**Schizosaccharomyces pombe fcf2 (rRNA-processing protein fcf2)**

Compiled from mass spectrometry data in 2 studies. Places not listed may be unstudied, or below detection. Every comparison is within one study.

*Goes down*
  phosphate-free medium for 4 h vs before starvation [Schizosaccharomyces pombe whole-cell lysates]: 1.4-fold
  phosphate-free medium for 8 h vs before starvation [Schizosaccharomyces pombe whole-cell lysates]: 1.9-fold
  phosphate-free medium for 12 h vs before starvation [Schizosaccharomyces pombe whole-cell lysates]: 2.2-fold
  phosphate-free medium for 24 h vs before starvation [Schizosaccharomyces pombe whole-cell lysates]: 2.8-fold
  phosphate starvation for 12 h vs phosphate-replete medium [culture medium of Schizosaccharomyces pombe cells grown in defined synthetic medium for 12 h]: 2.9-fold (n=3)